Title: PAP2 (Poly(A) RNA polymerase protein 2) in Saccharomyces cerevisiae

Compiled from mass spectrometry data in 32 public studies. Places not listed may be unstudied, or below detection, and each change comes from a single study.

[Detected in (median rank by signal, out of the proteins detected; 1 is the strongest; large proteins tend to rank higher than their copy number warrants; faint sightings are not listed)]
- cultured cells [rank 2100 of 3900 (27 studies, middle half 1900 to 2500)]

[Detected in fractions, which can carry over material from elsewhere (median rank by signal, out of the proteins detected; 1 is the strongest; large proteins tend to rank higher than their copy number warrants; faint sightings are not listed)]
- cultured cells, soluble fraction [rank 540 of 2100 (1 study)]
- cultured cells, chromatin [rank 910 of 4300 (2 studies, 870 to 940)]

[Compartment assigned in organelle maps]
- nucleus [yeast cells]

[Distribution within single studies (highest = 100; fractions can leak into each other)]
- fractions of cultured cells: 78,000 g pellet 100, 1,000 g pellet 44, 24,000 g pellet 41, cytosol 38, down to 6,000 g pellet 17

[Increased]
- 37 °C for 30 min then recovery at 25 °C vs 25 °C — soluble fraction of Saccharomyces cerevisiae cultures — 2.4-fold (n=3)

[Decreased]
- tunicamycin (4 h) vs untreated — wild-type Saccharomyces cerevisiae cells grown in SCD medium — 1.6-fold (n=4)
- rpn4 deletion vs wild type, both untreated — wild-type Saccharomyces cerevisiae cells grown in SCD medium — 1.6-fold (n=4)
- 46 °C for 30 min vs 25 °C — soluble fraction of Saccharomyces cerevisiae cultures — 5.3-fold (n=3)
- spe1 deletion vs wild type, both under 6 h nitrogen starvation — Saccharomyces cerevisiae BY4741 yeast cells — 2.4-fold (n=4)

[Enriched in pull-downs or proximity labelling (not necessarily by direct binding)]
- FLAG-tagged Jlp2 pull-down vs HA-tagged Jlp2 control — anti-FLAG pull-downs from Saccharomyces cerevisiae cells — 5.7-fold (n=4)

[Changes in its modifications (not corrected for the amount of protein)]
- S107 phosphorylation (P53632): nitrogen starvation vs exponential growth, wild type — Saccharomyces cerevisiae wild-type cells grown in synthetic dextrose complete medium — 5-fold lower (n=6)